# Proteins in normal human skin tissue (1 to 489 of 5381)

Normal skin was collected from people as the comparison tissue in a study of keloids, which are overgrown dermal scars driven by excess fibroblast proliferation and collagen deposition. Hypertrophic scars were collected in the same study. Protein extracts of the whole tissue were digested with trypsin and measured by label-free data-independent mass spectrometry.

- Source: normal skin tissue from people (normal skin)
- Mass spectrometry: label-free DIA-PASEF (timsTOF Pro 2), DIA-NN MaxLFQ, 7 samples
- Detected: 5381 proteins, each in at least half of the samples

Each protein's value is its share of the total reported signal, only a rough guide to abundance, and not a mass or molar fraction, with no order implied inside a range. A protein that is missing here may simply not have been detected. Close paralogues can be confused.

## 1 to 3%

| Gene | Protein |
| --- | --- |
| ACTB/ACTG1 | Actin, cytoplasmic 1 |
| ALB | Albumin |
| H2AC21 | Histone H2A type 2-B |
| H2BC12/H2BC12L/H2BC5/… | Histone H2B type 1-K |
| H4C1 | Histone H4 |
| HBB | Hemoglobin subunit beta |

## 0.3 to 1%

| Symbol | Protein |
| --- | --- |
| ACTN4 | Alpha-actinin-4 |
| ANXA2 | Annexin A2 |
| APOA1 | Apolipoprotein A-I |
| CALML5 | Calmodulin-like protein 5 |
| COL1A1 | Collagen alpha-1(I) chain |
| COL6A1 | Collagen alpha-1(VI) chain |
| COL6A2 | Collagen alpha-2(VI) chain |
| COL6A3 | Collagen alpha-3(VI) chain |
| DCN | Decorin |
| ENO1 | Alpha-enolase |
| FBN1 | Fibrillin-1 |
| FGB | Fibrinogen beta chain |
| H1-4 | Histone H1.4 |
| H2AZ1/H2AZ2 | Histone H2A.Z |
| H3-7 | Histone H3-7 |
| HBA1 | Hemoglobin subunit alpha |
| HP | Haptoglobin |
| HPX | Hemopexin |
| IGHG2 | Immunoglobulin heavy constant gamma 2 |
| Immunoglobulin | Immunoglobulin gamma-1 heavy chain |
| LUM | Lumican |
| MDH2 | Malate dehydrogenase, mitochondrial |
| PKM | Pyruvate kinase PKM |
| PPIA | Peptidyl-prolyl cis-trans isomerase A |
| RPS27A | Ubiquitin-ribosomal protein eS31 fusion protein |
| S100A7 | Protein S100-A7 |
| S100A8 | Protein S100-A8 |
| S100A9 | Protein S100-A9 |
| TF | Serotransferrin |
| TPSB2/TPSAB1 | Tryptase beta-2 |
| TXN | Thioredoxin |
| VIM | Vimentin |
| VTN | Vitronectin |

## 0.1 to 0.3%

| Gene | Name |
| --- | --- |
| ACTA2/ACTC1/ACTA1 | Actin, aortic smooth muscle |
| ADH1B | All-trans-retinol dehydrogenase [NAD(+)] ADH1B |
| AHNAK | Neuroblast differentiation-associated protein AHNAK |
| ALDOA | Fructose-bisphosphate aldolase A |
| ANXA1 | Annexin A1 |
| ANXA4 | Annexin A4 |
| ANXA5 | Annexin A5 |
| ANXA6 | Annexin A6 |
| AOC3 | Amine oxidase [copper-containing] 3 |
| APCS | Serum amyloid P-component |
| ARF5 | ADP-ribosylation factor 5 |
| ARPC5 | Actin-related protein 2/3 complex subunit 5 |
| ATP5F1A | ATP synthase F(1) complex subunit alpha, mitochondrial |
| ATP5F1B | ATP synthase F(1) complex subunit beta, mitochondrial |
| ATP5MG | ATP synthase F(0) complex subunit g, mitochondrial |
| C3 | Complement C3 |
| C9 | Complement component C9 |
| CAPZB | F-actin-capping protein subunit beta |
| CASP14 | Caspase-14 |
| CD44 | CD44 antigen |
| CKMT1A | Creatine kinase U-type, mitochondrial |
| CNN1 | Calponin-1 |
| COL14A1 | Collagen alpha-1(XIV) chain |
| COL1A2 | Collagen alpha-2(I) chain |
| COX5B | Cytochrome c oxidase subunit 5B, mitochondrial |
| CSTB | Cystatin-B |
| CTSD | Cathepsin D |
| CYCS | Cytochrome c |
| DSP | Desmoplakin |
| EEF1A1/EEF1A1P5 | Elongation factor 1-alpha 1 |
| EEF2 | Elongation factor 2 |
| FABP5 | Fatty acid-binding protein 5 |
| FBLN2 | Fibulin-2 |
| FGG | Fibrinogen gamma chain |
| FLNA | Filamin-A |
| GAPDH | Glyceraldehyde-3-phosphate dehydrogenase |
| GNAI2 | Guanine nucleotide-binding protein G(i) subunit alpha-2 |
| GPI | Glucose-6-phosphate isomerase |
| GPNMB | Transmembrane glycoprotein NMB |
| GSN | Gelsolin |
| GSTP1 | Glutathione S-transferase P |
| H1-5 | Histone H1.5 |
| HNRNPA2B1 | Heterogeneous nuclear ribonucleoproteins A2/B1 |
| HNRNPH1 | Heterogeneous nuclear ribonucleoprotein H |
| HSP90AA1 | Heat shock protein HSP 90-alpha |
| HSP90AB1 | Heat shock protein HSP 90-beta |
| HSP90B1 | Endoplasmin |
| HSPA1A/HSPA1B | Heat shock 70 kDa protein 1A |
| HSPA5 | Endoplasmic reticulum chaperone BiP |
| HSPA8 | Heat shock cognate 71 kDa protein |
| HSPB1 | Heat shock protein beta-1 |
| HSPE1 | 10 kDa heat shock protein, mitochondrial |
| IGHA1 | Immunoglobulin heavy constant alpha 1 |
| IGKV3-15 | Immunoglobulin kappa variable 3-15 |
| JUP | Junction plakoglobin |
| KRT1 | Keratin, type II cytoskeletal 1 |
| KRT10 | Keratin, type I cytoskeletal 10 |
| KRT14 | Keratin, type I cytoskeletal 14 |
| KRT5 | Keratin, type II cytoskeletal 5 |
| KRT6A | Keratin, type II cytoskeletal 6A |
| LCP1 | Plastin-2 |
| LDHA | L-lactate dehydrogenase A chain |
| LGALS3 | Galectin-3 |
| LGALS7 | Galectin-7 |
| LMNA | Prelamin-A/C |
| MACROH2A1 | Core histone macro-H2A.1 |
| MDH1 | Malate dehydrogenase, cytoplasmic |
| MSN | Moesin |
| MT-CO2 | Cytochrome c oxidase subunit 2 |
| MYH11 | Myosin-11 |
| MYH9 | Myosin-9 |
| MYL6 | Myosin light polypeptide 6 |
| NME2 | Nucleoside diphosphate kinase B |
| OGN | Mimecan |
| ORM1 | Alpha-1-acid glycoprotein 1 |
| PABPC1 | Polyadenylate-binding protein 1 |
| PCBP1 | Poly(rC)-binding protein 1 |
| PDIA3 | Protein disulfide-isomerase A3 |
| PDLIM1 | PDZ and LIM domain protein 1 |
| PEBP1 | Phosphatidylethanolamine-binding protein 1 |
| PFN1 | Profilin-1 |
| PLEC | Plectin |
| POSTN | Periostin |
| PRDX1 | Peroxiredoxin-1 |
| PRDX5 | Peroxiredoxin-5, mitochondrial |
| PRDX6 | Peroxiredoxin-6 |
| PRELP | Prolargin |
| RACK1 | Small ribosomal subunit protein RACK1 |
| RAN | GTP-binding nuclear protein Ran |
| RNH1 | Ribonuclease inhibitor |
| RPL18 | Large ribosomal subunit protein eL18 |
| RPL22 | Large ribosomal subunit protein eL22 |
| RPL4 | Large ribosomal subunit protein uL4 |
| RPLP0 | Large ribosomal subunit protein uL10 |
| RPS25 | Small ribosomal subunit protein eS25 |
| RPS8 | Small ribosomal subunit protein eS8 |
| S100A14 | Protein S100-A14 |
| S100A4 | Protein S100-A4 |
| S100A6 | Protein S100-A6 |
| SERPINA1 | Alpha-1-antitrypsin |
| SERPINB3 | Serpin B3 |
| SERPINB5 | Serpin B5 |
| SFN | 14-3-3 protein sigma |
| SLC25A5 | ADP/ATP translocase 2 |
| TAGLN | Transgelin |
| TAGLN2 | Transgelin-2 |
| TGFBI | Transforming growth factor-beta-induced protein ig-h3 |
| TPI1 | Triosephosphate isomerase |
| TPM2 | Tropomyosin beta chain |
| TUBA1B | Tubulin alpha-1B chain |
| TUBA4A | Tubulin alpha-4A chain |
| TUBB | Tubulin beta chain |
| TUBB4B | Tubulin beta-4B chain |
| VAT1 | Synaptic vesicle membrane protein VAT-1 homolog |
| VDAC2 | Non-selective voltage-gated ion channel VDAC2 |
| WDR1 | WD repeat-containing protein 1 |
| YWHAE | 14-3-3 protein epsilon |
| YWHAZ | 14-3-3 protein zeta/delta |

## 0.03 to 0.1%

| Gene | Name |
| --- | --- |
| A2M | Alpha-2-macroglobulin |
| A2ML1 | Alpha-2-macroglobulin-like protein 1 |
| ABI3BP | Target of Nesh-SH3 |
| ACAT1 | Acetyl-CoA acetyltransferase, mitochondrial |
| ACO2 | Aconitate hydratase, mitochondrial |
| ACTBL2 | Beta-actin-like protein 2 |
| ACTN1 | Alpha-actinin-1 |
| ACTR2 | Actin-related protein 2 |
| ACTR3 | Actin-related protein 3 |
| ADD3 | Gamma-adducin |
| AGT | Angiotensinogen |
| AHCY | Adenosylhomocysteinase |
| AHNAK2 | Protein AHNAK2 |
| AHSG | Alpha-2-HS-glycoprotein |
| AK1 | Adenylate kinase isoenzyme 1 |
| AK2 | Adenylate kinase 2, mitochondrial |
| AK3 | GTP:AMP phosphotransferase AK3, mitochondrial |
| ALDH2 | Aldehyde dehydrogenase, mitochondrial |
| ALDH9A1 | 4-trimethylaminobutyraldehyde dehydrogenase |
| AMBP | Protein AMBP |
| ANXA11 | Annexin A11 |
| ANXA7 | Annexin A7 |
| AP2S1 | AP-2 complex subunit sigma |
| APEX1 | DNA repair nuclease/redox regulator APEX1 |
| API5 | Apoptosis inhibitor 5 |
| APOB | Apolipoprotein B-100 |
| APOD | Apolipoprotein D |
| APRT | Adenine phosphoribosyltransferase |
| ARF3/ARF1 | ADP-ribosylation factor 3 |
| ARHGAP1 | Rho GTPase-activating protein 1 |
| ARHGDIA | Rho GDP-dissociation inhibitor 1 |
| ARL8B | ADP-ribosylation factor-like protein 8B |
| ARPC2 | Actin-related protein 2/3 complex subunit 2 |
| ARPC3 | Actin-related protein 2/3 complex subunit 3 |
| ARPC4 | Actin-related protein 2/3 complex subunit 4 |
| ARPC5L | Actin-related protein 2/3 complex subunit 5-like protein |
| ASPN | Asporin |
| ASPRV1 | Retroviral-like aspartic protease 1 |
| ATP1A1 | Sodium/potassium-transporting ATPase subunit alpha-1 |
| ATP1B1 | Sodium/potassium-transporting ATPase subunit beta-1 |
| ATP5F1D | ATP synthase F(1) complex subunit delta, mitochondrial |
| ATP5PF | ATP synthase peripheral stalk subunit F6, mitochondrial |
| B2M | Beta-2-microglobulin |
| BANF1 | Barrier-to-autointegration factor |
| BGN | Biglycan |
| BLVRB | Flavin reductase (NADPH) |
| C1QC | Complement C1q subcomponent subunit C |
| C4B | Complement C4-B |
| C4BPA | C4b-binding protein alpha chain |
| CA1 | Carbonic anhydrase 1 |
| CALD1 | Caldesmon |
| CALM1/CALM2/CALM3 | Calmodulin-1 |
| CALML3 | Calmodulin-like protein 3 |
| CALR | Calreticulin |
| CAND1 | Cullin-associated NEDD8-dissociated protein 1 |
| CANX | Calnexin |
| CAP1 | Adenylyl cyclase-associated protein 1 |
| CAPG | Macrophage-capping protein |
| CAPN1 | Calpain-1 catalytic subunit |
| CAPNS1 | Calpain small subunit 1 |
| CAPNS2 | Calpain small subunit 2 |
| CAPZA1 | F-actin-capping protein subunit alpha-1 |
| CAT | Catalase |
| CAV1 | Caveolin-1 |
| CAVIN1 | Caveolae-associated protein 1 |
| CBR1 | Carbonyl reductase [NADPH] 1 |
| CCT8 | T-complex protein 1 subunit theta |
| CDH1 | Cadherin-1 |
| CDH13 | Cadherin-13 |
| CFB | Complement factor B |
| CFH | Complement factor H |
| CFL1 | Cofilin-1 |
| CKAP4 | Cytoskeleton-associated protein 4 |
| CKB | Creatine kinase B-type |
| CLIC1 | Chloride intracellular channel protein 1 |
| CLTB | Clathrin light chain B |
| CLTC | Clathrin heavy chain 1 |
| CLU | Clusterin |
| CMA1 | Chymase |
| COL12A1 | Collagen alpha-1(XII) chain |
| COL3A1 | Collagen alpha-1(III) chain |
| COL4A2 | Collagen alpha-2(IV) chain |
| COPB1 | Coatomer subunit beta |
| COX4I1 | Cytochrome c oxidase subunit 4 isoform 1, mitochondrial |
| COX6B1 | Cytochrome c oxidase subunit 6B1 |
| CP | Ceruloplasmin |
| CPA3 | Mast cell carboxypeptidase A |
| CRABP2 | Cellular retinoic acid-binding protein 2 |
| CS | Citrate synthase, mitochondrial |
| CSRP1 | Cysteine and glycine-rich protein 1 |
| CSTA | Cystatin-A |
| CTNNA1 | Catenin alpha-1 |
| CTNND1 | Catenin delta-1 |
| CTSB | Cathepsin B |
| CTSG | Cathepsin G |
| CYB5R3 | NADH-cytochrome b5 reductase 3 |
| CYBRD1 | Plasma membrane ascorbate-dependent reductase CYBRD1 |
| DBI | Acyl-CoA-binding protein |
| DCD | Dermcidin |
| DCXR | L-xylulose reductase |
| DDOST | Dolichyl-diphosphooligosaccharide--protein glycosyltransferase 48 kDa subunit |
| DDT | D-dopachrome decarboxylase |
| DDX17 | Probable ATP-dependent RNA helicase DDX17 |
| DDX39B | Spliceosome RNA helicase DDX39B |
| DECR1 | 2,4-dienoyl-CoA reductase [(3E)-enoyl-CoA-producing], mitochondrial |
| DES | Desmin |
| DHX9 | ATP-dependent RNA helicase A |
| DLST | Dihydrolipoyllysine-residue succinyltransferase component of 2-oxoglutarate dehydrogenase complex, mitochondrial |
| DNM2 | Dynamin-2 |
| DPYSL2 | Dihydropyrimidinase-related protein 2 |
| DSTN | Destrin |
| DYNC1H1 | Cytoplasmic dynein 1 heavy chain 1 |
| EEF1B2 | Elongation factor 1-beta |
| EEF1D | Elongation factor 1-delta |
| EFEMP1 | EGF-containing fibulin-like extracellular matrix protein 1 |
| EHD2 | EH domain-containing protein 2 |
| EIF4A1 | Eukaryotic initiation factor 4A-I |
| EIF6 | Eukaryotic translation initiation factor 6 |
| EMILIN1 | EMILIN-1 |
| EPHX1 | Epoxide hydrolase 1 |
| ESD | S-formylglutathione hydrolase |
| ETFB | Electron transfer flavoprotein subunit beta |
| EZR | Ezrin |
| F13A1 | Coagulation factor XIII A chain |
| FASN | Fatty acid synthase |
| FBL | rRNA 2'-O-methyltransferase fibrillarin |
| FBLN1 | Fibulin-1 |
| FGA | Fibrinogen alpha chain |
| FHL1 | Four and a half LIM domains protein 1 |
| FKBP1A | Peptidyl-prolyl cis-trans isomerase FKBP1A |
| FLG | Filaggrin |
| FLNB | Filamin-B |
| FN1 | Fibronectin |
| FSCN1 | Fascin |
| FTL | Ferritin light chain |
| G6PD | Glucose-6-phosphate 1-dehydrogenase |
| GC | Vitamin D-binding protein |
| GCN1 | Stalled ribosome sensor GCN1 |
| GDI2 | Rab GDP dissociation inhibitor beta |
| GLOD4 | Glyoxalase domain-containing protein 4 |
| GLUD1 | Glutamate dehydrogenase 1, mitochondrial |
| GM2A | Ganglioside GM2 activator |
| GNB1 | Guanine nucleotide-binding protein G(I)/G(S)/G(T) subunit beta-1 |
| GNB2 | Guanine nucleotide-binding protein G(I)/G(S)/G(T) subunit beta-2 |
| GOT2 | Aspartate aminotransferase, mitochondrial |
| GPX1 | Glutathione peroxidase 1 |
| GPX3 | Glutathione peroxidase 3 |
| GSR | Glutathione reductase, mitochondrial |
| H3C1/H3-3A/H3-4/… | Histone H3.1 |
| HADHB | Trifunctional enzyme subunit beta, mitochondrial |
| HBD | Hemoglobin subunit delta |
| HDGF | Hepatoma-derived growth factor |
| HEXB | Beta-hexosaminidase subunit beta |
| HLA-A | HLA class I histocompatibility antigen, A alpha chain |
| HLA-C | HLA class I histocompatibility antigen, C alpha chain |
| HMGB1 | High mobility group protein B1 |
| HMGB2 | High mobility group protein B2 |
| HNRNPA1 | Heterogeneous nuclear ribonucleoprotein A1 |
| HNRNPC | Heterogeneous nuclear ribonucleoproteins C1/C2 |
| HNRNPD | Heterogeneous nuclear ribonucleoprotein D0 |
| HNRNPK | Heterogeneous nuclear ribonucleoprotein K |
| HNRNPL | Heterogeneous nuclear ribonucleoprotein L |
| HNRNPR | Heterogeneous nuclear ribonucleoprotein R |
| HNRNPU | Heterogeneous nuclear ribonucleoprotein U |
| HNRNPUL2 | Heterogeneous nuclear ribonucleoprotein U-like protein 2 |
| HSPA9 | Stress-70 protein, mitochondrial |
| HSPD1 | 60 kDa heat shock protein, mitochondrial |
| HSPG2 | Basement membrane-specific heparan sulfate proteoglycan core protein |
| IDH1 | Isocitrate dehydrogenase [NADP] cytoplasmic |
| IDH2 | Isocitrate dehydrogenase [NADP], mitochondrial |
| IGHG3 | Immunoglobulin heavy constant gamma 3 |
| IGHM | Immunoglobulin heavy constant mu |
| IGKV2-29 | Immunoglobulin kappa variable 2-29 |
| IGKV3D-11/IGKV3-11 | Immunoglobulin kappa variable 3D-11 |
| IGKV4-1 | Immunoglobulin kappa variable 4-1 |
| ILF2 | Interleukin enhancer-binding factor 2 |
| IQGAP1 | Ras GTPase-activating-like protein IQGAP1 |
| ITIH2 | Inter-alpha-trypsin inhibitor heavy chain H2 |
| KCTD12 | BTB/POZ domain-containing protein KCTD12 |
| KNG1 | Kininogen-1 |
| KRT15 | Keratin, type I cytoskeletal 15 |
| KRT19 | Keratin, type I cytoskeletal 19 |
| KRT2 | Keratin, type II cytoskeletal 2 epidermal |
| KRT7 | Keratin, type II cytoskeletal 7 |
| KRT8 | Keratin, type II cytoskeletal 8 |
| LAMB2 | Laminin subunit beta-2 |
| LAP3 | Cytosol aminopeptidase |
| LASP1 | LIM and SH3 domain protein 1 |
| LDHB | L-lactate dehydrogenase B chain |
| LGALS1 | Galectin-1 |
| LMNB2 | Lamin-B2 |
| LSM3 | U6 snRNA-associated Sm-like protein LSm3 |
| LTA4H | Leukotriene A-4 hydrolase |
| MAP4 | Microtubule-associated protein 4 |
| MFAP5 | Microfibrillar-associated protein 5 |
| MGST2 | Microsomal glutathione S-transferase 2 |
| MIF | Macrophage migration inhibitory factor |
| MPZ | Myelin protein P0 |
| MTHFD1 | C-1-tetrahydrofolate synthase, cytoplasmic |
| MVP | Major vault protein |
| MYADM | Myeloid-associated differentiation marker |
| MYL12B/MYL12A | Myosin regulatory light chain 12B |
| MYL9 | Myosin regulatory light polypeptide 9 |
| MYO1C | Unconventional myosin-Ic |
| NAGK | N-acetyl-D-glucosamine kinase |
| NAMPT | Nicotinamide phosphoribosyltransferase |
| NARS1 | Asparagine--tRNA ligase, cytoplasmic |
| NCL | Nucleolin |
| NDUFV2 | NADH dehydrogenase [ubiquinone] flavoprotein 2, mitochondrial |
| NSF | Vesicle-fusing ATPase |
| OTUB1 | Ubiquitin thioesterase OTUB1 |
| P4HB | Protein disulfide-isomerase |
| PARK7 | Parkinson disease protein 7 |
| PCBP2 | Poly(rC)-binding protein 2 |
| PCOLCE | Procollagen C-endopeptidase enhancer 1 |
| PDHA1 | Pyruvate dehydrogenase E1 component subunit alpha, somatic form, mitochondrial |
| PGK1 | Phosphoglycerate kinase 1 |
| PGLS | 6-phosphogluconolactonase |
| PGM2 | Phosphopentomutase |
| PHB1 | Prohibitin 1 |
| PHB2 | Prohibitin-2 |
| PHGDH | D-3-phosphoglycerate dehydrogenase |
| PI4K2A | Phosphatidylinositol 4-kinase type 2-alpha |
| PKP1 | Plakophilin-1 |
| PLIN3 | Perilipin-3 |
| PLS3 | Plastin-3 |
| PPIB | Peptidyl-prolyl cis-trans isomerase B |
| PPL | Periplakin |
| PPP1CA | Serine/threonine-protein phosphatase PP1-alpha catalytic subunit |
| PPP3CA | Protein phosphatase 3 catalytic subunit alpha |
| PRDX3 | Thioredoxin-dependent peroxide reductase, mitochondrial |
| PRKDC | DNA-dependent protein kinase catalytic subunit |
| PSAP | Prosaposin |
| PSMA6 | Proteasome subunit alpha type-6 |
| PSMA7 | Proteasome subunit alpha type-7 |
| PSMC3 | 26S proteasome regulatory subunit 6A |
| PSMD6 | 26S proteasome non-ATPase regulatory subunit 6 |
| PSME1 | Proteasome activator complex subunit 1 |
| PYCARD | Apoptosis-associated speck-like protein containing a CARD |
| PYGB | Glycogen phosphorylase, brain form |
| RAB11B | Ras-related protein Rab-11B |
| RAB1B | Ras-related protein Rab-1B |
| RAB2A | Ras-related protein Rab-2A |
| RAB5C | Ras-related protein Rab-5C |
| RAB7A | Ras-related protein Rab-7a |
| RAC1 | Ras-related C3 botulinum toxin substrate 1 |
| RAP1B | Ras-related protein Rap-1b |
| RFC4 | Replication factor C subunit 4 |
| RHOA | Transforming protein RhoA |
| RPL10 | Large ribosomal subunit protein uL16 |
| RPL11 | Large ribosomal subunit protein uL5 |
| RPL12 | Large ribosomal subunit protein uL11 |
| RPL14 | Large ribosomal subunit protein eL14 |
| RPL15 | Large ribosomal subunit protein eL15 |
| RPL27A | Large ribosomal subunit protein uL15 |
| RPL30 | Large ribosomal subunit protein eL30 |
| RPL6 | Large ribosomal subunit protein eL6 |
| RPL7 | Large ribosomal subunit protein uL30 |
| RPL7A | Large ribosomal subunit protein eL8 |
| RPLP2 | Large ribosomal subunit protein P2 |
| RPN1 | Dolichyl-diphosphooligosaccharide--protein glycosyltransferase subunit 1 |
| RPN2 | Dolichyl-diphosphooligosaccharide--protein glycosyltransferase subunit 2 |
| RPS12 | Small ribosomal subunit protein eS12 |
| RPS15A | Small ribosomal subunit protein uS8 |
| RPS18 | Small ribosomal subunit protein uS13 |
| RPS21 | Small ribosomal subunit protein eS21 |
| RPS3 | Small ribosomal subunit protein uS3 |
| RPS3A | Small ribosomal subunit protein eS1 |
| RPS4X | Small ribosomal subunit protein eS4, X isoform |
| RPS6 | Small ribosomal subunit protein eS6 |
| RPS9 | Small ribosomal subunit protein uS4 |
| RPSA2/RPSA | Small ribosomal subunit protein uS2B |
| RTN4 | Reticulon-4 |
| S100A11 | Protein S100-A11 |
| S100A2 | Protein S100-A2 |
| SAMHD1 | Deoxynucleoside triphosphate triphosphohydrolase SAMHD1 |
| SAR1B | Small COPII coat GTPase SAR1B |
| SBSN | Suprabasin |
| SELENBP1 | Methanethiol oxidase |
| SEPTIN7 | Septin-7 |
| SERPINB12 | Serpin B12 |
| SERPINB7 | Serpin B7 |
| SERPINC1 | Antithrombin-III |
| SERPING1 | Plasma protease C1 inhibitor |
| SET | Protein SET |
| SH3BGRL | Adapter SH3BGRL |
| SH3BGRL3 | SH3 domain-binding glutamic acid-rich-like protein 3 |
| SLC25A11 | Mitochondrial 2-oxoglutarate/malate carrier protein |
| SLC25A3 | Solute carrier family 25 member 3 |
| SOD1 | Superoxide dismutase [Cu-Zn] |
| SOD2 | Superoxide dismutase [Mn], mitochondrial |
| SOD3 | Extracellular superoxide dismutase [Cu-Zn] |
| SPTAN1 | Spectrin alpha chain, non-erythrocytic 1 |
| SQOR | Sulfide:quinone oxidoreductase, mitochondrial |
| SRI | Sorcin |
| SRSF1 | Serine/arginine-rich splicing factor 1 |
| STMN1 | Stathmin |
| SYNGR2 | Synaptogyrin-2 |
| TALDO1 | Transaldolase |
| TKT | Transketolase |
| TLN1 | Talin-1 |
| TMEM109 | Voltage-gated monoatomic cation channel TMEM109 |
| TMEM43 | Transmembrane protein 43 |
| TMT1A | Thiol S-methyltransferase TMT1A |
| TNC | Tenascin |
| TNXB | Tenascin-X |
| TOR1AIP1 | Torsin-1A-interacting protein 1 |
| TPD52L2 | Tumor protein D54 |
| TPM1 | Tropomyosin alpha-1 chain |
| TPM3 | Tropomyosin alpha-3 chain |
| TPM4 | Tropomyosin alpha-4 chain |
| TRAP1 | Heat shock protein 75 kDa, mitochondrial |
| TRIM29 | Tripartite motif-containing protein 29 |
| TSPO | Translocator protein |
| TUBB6 | Tubulin beta-6 chain |
| TUFM | Elongation factor Tu, mitochondrial |
| TYMP | Thymidine phosphorylase |
| UBA1 | Ubiquitin-like modifier-activating enzyme 1 |
| UBE2D3 | Ubiquitin-conjugating enzyme E2 D3 |
| UBE2N | Ubiquitin-conjugating enzyme E2 N |
| VAPA | Vesicle-associated membrane protein-associated protein A |
| VCAN | Versican core protein |
| VCL | Vinculin |
| VCP | Transitional endoplasmic reticulum ATPase |
| VDAC1 | Non-selective voltage-gated ion channel VDAC1 |
| VDAC3 | Non-selective voltage-gated ion channel VDAC3 |
| VPS26A | Vacuolar protein sorting-associated protein 26A |
| XRCC5 | X-ray repair cross-complementing protein 5 |
| XRCC6 | X-ray repair cross-complementing protein 6 |
| YWHAB | 14-3-3 protein beta/alpha |
| YWHAG | 14-3-3 protein gamma |
| YWHAQ | 14-3-3 protein theta |

Values are each protein's share of the total measured intensity, not absolute amounts. Dermal matrix proteins rank high, including all three collagen VI chains, decorin, lumican, prolargin and fibrillin-1. Epidermal proteins such as S100A7, CALML5 and FABP5 are also prominent, and mast cell tryptase is present. Skin is vascularised, so hemoglobin and plasma proteins such as albumin, hemopexin, haptoglobin, transferrin and immunoglobulins make up a noticeable part of the list.